## CYP75B1 (Flavonoid 3'-monooxygenase) in Arabidopsis thaliana

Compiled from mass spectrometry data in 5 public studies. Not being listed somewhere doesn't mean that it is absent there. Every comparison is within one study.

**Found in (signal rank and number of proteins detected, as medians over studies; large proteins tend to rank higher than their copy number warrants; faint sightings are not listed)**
* embryo | rank 850 of 1900 (1 study)
* seed | rank 2300 of 7800 (1 study)

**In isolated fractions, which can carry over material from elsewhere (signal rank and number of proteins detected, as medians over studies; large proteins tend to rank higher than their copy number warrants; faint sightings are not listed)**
* seed, polysomes | rank 880 of 5300 (1 study)

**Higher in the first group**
* Cvi-0 vs Col-0, imbibed seeds, monosomal fraction [seeds of Arabidopsis thaliana accession Cvi-0 vs seeds of Arabidopsis thaliana accession Col-0]: 9.7x (n=3)
* Cvi-0 vs Col-0, imbibed seeds, polysomal fraction [seeds of Arabidopsis thaliana accession Cvi-0 vs seeds of Arabidopsis thaliana accession Col-0]: 4.9x (n=3)
* 150 mM NaCl for 2 days vs untreated, in Col-0 [seedlings of Arabidopsis thaliana Col-0]: quantified only in Col-0 salt (n=3)
* 150 mM NaCl for 2 days vs untreated, in bes1-D [seedlings of Arabidopsis thaliana bes1-D mutant]: 3.9x (n=3)

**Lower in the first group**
* imbibed (48 h) vs after-ripened seeds, monosomal fraction [seeds of Arabidopsis thaliana accession Col-0]: 5.3x (n=3)
* imbibed (48 h) vs freshly harvested seeds, polysomal fraction [seeds of Arabidopsis thaliana accession Col-0]: 4.8x (n=3)

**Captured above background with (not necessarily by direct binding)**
* CASP1-TurboID vs cytosolic TurboID [streptavidin pull-downs from roots of Arabidopsis thaliana seedlings fed biotin]: 6.5x (n=3)